apip – Methylthioribulose-1-phosphate dehydratase, Danio rerio [Q66I75]

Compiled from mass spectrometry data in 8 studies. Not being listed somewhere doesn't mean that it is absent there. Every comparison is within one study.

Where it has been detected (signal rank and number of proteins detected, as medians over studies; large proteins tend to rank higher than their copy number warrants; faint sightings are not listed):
* gastrointestinal tract; #200 of 1700 (1 study)
* retina; #550 of 1300 (1 study)
* PAC2 cells; #1200 of 6400 (1 study)
* embryo; #1900 of 5700 (2 studies, 1300 to 2500)
* larval trunk; #2000 of 5700 (1 study)
* endothelial cells; #1400 of 2000 (1 study)
* sperm; #3200 of 4700 (1 study)

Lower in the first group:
* day 28 (late stationary phase) vs day 4 (early exponential phase), in zebrafish PAC2 embryonic cell line cultured cells: 1.6-fold (n=3)